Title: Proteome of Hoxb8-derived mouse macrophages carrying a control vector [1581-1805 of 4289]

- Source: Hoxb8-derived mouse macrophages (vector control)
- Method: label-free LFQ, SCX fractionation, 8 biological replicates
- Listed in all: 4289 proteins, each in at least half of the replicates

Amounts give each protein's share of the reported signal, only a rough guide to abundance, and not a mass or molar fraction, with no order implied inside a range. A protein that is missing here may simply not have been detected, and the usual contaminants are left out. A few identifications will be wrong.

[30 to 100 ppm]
- Abraxas2 [Q3TCJ1]
- Acap2 [Q6ZQK5]
- Acbd5 [Q5XG73]
- Acin1 [Q9JIX8]
- Adissp [Q9D1K7]
- Adprh [P54923]
- Afg3l2 [Q8JZQ2]
- Aim2 [Q91VJ1]
- Akr1b10 [G5E895]
- Aldh18a1 [Q9Z110]
- Aldh1b1 [Q9CZS1]
- Anp32b [Q9EST5]
- Apip [Q9WVQ5]
- Arfgef2 [A2A5R2]
- Arhgap15 [Q811M1]
- Arhgap18 [Q8K0Q5]
- Arl11 [Q6P3A9]
- Arl3 [Q9WUL7]
- Arrb2 [Q91YI4]
- Atp6ap1 [Q9R1Q9]
- Baz1b [Q9Z277]
- Bcap29 [Q61334]
- Bdh1 [Q80XN0]
- Carhsp1 [Q9CR86]
- Cbr4 [Q91VT4]
- Cc2d1b [Q8BRN9]
- Ccdc22 [Q9JIG7]
- Ccz1 [Q8C1Y8]
- Cdk5 [P49615]
- Cers2 [Q924Z4]
- Chd4 [Q6PDQ2]
- Ckap5 [A2AGT5]
- Clpp [O88696]
- Colgalt1 [Q8K297]
- Comtd1 [Q8BIG7]
- Cops6 [O88545]
- Copz1 [P61924]
- Coro2a [Q8C0P5]
- Cpsf6 [Q6NVF9]
- Cr1l [Q64735]
- Crat [P47934]
- Ctps2 [P70303]
- Dctn4 [Q8CBY8]
- Dhdh [Q9DBB8]
- Dhx15 [O35286]
- Dnah2 [P0C6F1]
- Dnajb12 [Q9QYI4]
- Dnajc3 [Q91YW3]
- Dnajc9 [Q91WN1]
- Dnpep [Q9Z2W0]
- Dock10 [Q8BZN6]
- Dpm1 [O70152]
- Drg1 [P32233]
- Dynlt3 [P56387]
- Ech1 [O35459]
- Eef1e1 [Q9D1M4]
- Eif4g2 [Q62448]
- Eif5b [Q05D44]
- Eif6 [O55135]
- Emc2 [Q9CRD2]
- Epb41 [P48193]
- Epn1 [Q80VP1]
- Exoc4 [O35382]
- Ezr [P26040]
- Fech [P22315]
- Fxn [O35943]
- Galc [P54818]
- Galk2 [Q68FH4]
- Gatd1 [Q8BFQ8]
- Gcn1 [E9PVA8]
- Gemin5 [Q8BX17]
- Gga1 [Q8R0H9]
- Gmpr2 [Q99L27]
- Gmps [Q3THK7]
- Gnai3 [Q9DC51]
- Gosr1 [O88630]
- Hagh [Q99KB8]
- Hcfc1 [Q61191]
- Hdac1 [O09106]
- Herc2 [Q4U2R1]
- Hgs [Q99LI8]
- Hmgcs1 [Q8JZK9]
- Hnrnpll [Q921F4]
- Hsdl2 [Q2TPA8]
- Hsph1 [Q61699]
- Htra2 [Q9JIY5]
- Hypk [Q9CR41]
- Idi1 [P58044]
- Ifi207 [D3Z2E7]
- Il16 [O54824]
- Irgm1 [Q60766]
- Iscu [Q9D7P6]
- Isoc1 [Q91V64]
- Isyna1 [Q9JHU9]
- Itm2b [O89051]
- Jpt2 [Q6PGH2]
- Kif2a [P28740]
- Klc1 [O88447]
- Ldah [Q8BVA5]
- Lsm2 [O35900]
- Lsm7 [Q9CQQ8]
- Luc7l2 [Q7TNC4]
- Lzic [Q8K3C3]
- Map2k2 [Q63932]
- Mapkapk2 [P49138]
- Mat2b [Q99LB6]
- Mcm4 [P49717]
- Mcu [Q3UMR5]
- Mecr [Q9DCS3]
- Mesd [Q9ERE7]
- Milr1 [Q3TB92]
- Mindy1 [Q76LS9]
- Mospd2 [Q9CWP6]
- Mpc1 [P63030]
- Mrpl11 [Q9CQF0]
- Mrps17 [Q9CQE3]
- Mtco2 [P00405]
- Mtm1 [Q9Z2C5]
- Mtss1 [Q8R1S4]
- Mvb12a [Q78HU3]
- Mycbp [Q9EQS3]
- Myg1 [Q9JK81]
- Myo18a [Q9JMH9]
- Nae1 [Q8VBW6]
- Naxd [Q9CZ42]
- Ndufb3 [Q9CQZ6]
- Ndufb4 [Q9CQC7]
- Ndufb7 [Q9CR61]
- Nfatc2 [Q60591]
- Nisch [Q80TM9]
- Nln [Q91YP2]
- Nomo1 [Q6GQT9]
- Nptn [P97300]
- Nrdc [Q8BHG1]
- Nrp2 [O35375]
- Nucb2 [P81117]
- Nudcd2 [Q9CQ48]
- Nudt21 [Q9CQF3]
- Nup62 [Q63850]
- Oga [Q9EQQ9]
- P4ha1 [Q60715]
- Pabpc4 [Q91YZ8]
- Parvg [Q9ERD8]
- Pdk1 [Q8BFP9]
- Pfas [Q5SUR0]
- Pfdn1 [Q9CWM4]
- Pgrmc2 [Q80UU9]
- Phf5a [P83870]
- Pip4p1 [Q3TWL2]
- Pip5k1c [O70161]
- Polr1a [O35134]
- Ppa2 [Q91VM9]
- Ppid [Q9CR16]
- Ppil1 [Q9D0W5]
- Ppm1a [P49443]
- Prps1 [Q9D7G0]
- Prrc1 [Q3UPH1]
- Prrc2c [Q3TLH4]
- Psmb6 [Q60692]
- Psmd9 [Q9CR00]
- Psme3 [P61290]
- Psmf1 [Q8BHL8]
- Rae1 [Q8C570]
- Ranbp3 [Q9CT10]
- Rassf2 [Q8BMS9]
- Raver1 [Q9CW46]
- Rcc1 [Q8VE37]
- Rcc2 [Q8BK67]
- Rdh11 [Q9QYF1]
- Rmdn3 [Q3UJU9]
- Rock2 [P70336]
- Rp2 [Q9EPK2]
- Rpa3 [Q9CQ71]
- Rsl1d1 [Q8BVY0]
- Sap18 [O55128]
- Sar1b [Q9CQC9]
- Sec23b [Q9D662]
- Sec31b [Q3TZ89]
- Sec63 [Q8VHE0]
- Sel1l [Q9Z2G6]
- Sema4d [O09126]
- Setd3 [Q91WC0]
- Sf3b6 [P59708]
- Sfxn1 [Q99JR1]
- Sirt2 [Q8VDQ8]
- Smarca4 [Q3TKT4]
- Smarcc2 [Q6PDG5]
- Smc3 [Q9CW03]
- Smu1 [Q3UKJ7]
- Snf8 [Q9CZ28]
- Spcs3 [Q6ZWQ7]
- Srp54 [P14576]
- Srrt [Q99MR6]
- Srsf5 [O35326]
- Srsf6 [Q3TWW8]
- Ssbp1 [Q9CYR0]
- Ssr3 [Q9DCF9]
- Stam2 [O88811]
- Stat6 [P52633]
- Strn [O55106]
- Stx4 [P70452]
- Syne1 [Q6ZWR6]
- Synj1 [Q8CHC4]
- Tecpr1 [Q80VP0]
- Tfg [Q9Z1A1]
- Tm9sf2 [P58021]
- Tmem106a [Q8VC04]
- Tnfaip8l2 [Q9D8Y7]
- Tnpo1 [Q8BFY9]
- Tollip [Q9QZ06]
- Top2b [Q64511]
- Trap1 [Q9CQN1]
- Tsfm [Q9CZR8]
- Tut7 [Q5BLK4]
- U2surp [Q6NV83]
- Ube2d2/Ube2d3 [P62838]
- Ubr4 [A2AN08]
- Ufd1 [P70362]
- Usp10 [P52479]
- Usp9x [P70398]
- Vamp7 [P70280]
- Vbp1 [P61759]
- Vps16 [Q920Q4]
- Vps52 [Q8C754]
- Wdr3 [Q8BHB4]